# CmaX protein (cmaX), Pseudomonas putida

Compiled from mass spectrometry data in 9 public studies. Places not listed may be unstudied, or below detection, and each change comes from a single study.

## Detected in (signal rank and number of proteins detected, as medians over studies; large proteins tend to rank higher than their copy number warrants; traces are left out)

- cultured cells: #1200 of 2000 (8 studies, middle half 1200 to 1300)

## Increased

- Pseudomonas putida KT2440 CRISPRi strains engineered for isoprenol production; CRISPRi PP_0814+PP_0815+PP_1506 vs control strain: 1.6× (n=3)

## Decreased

- genome-reduced Pseudomonas putida KT2440 SEM1.4 cells grown on acetate minimal medium; acetate-evolved clone vs parental strain, both grown in 100 mM acetate: 2.5× (n=4)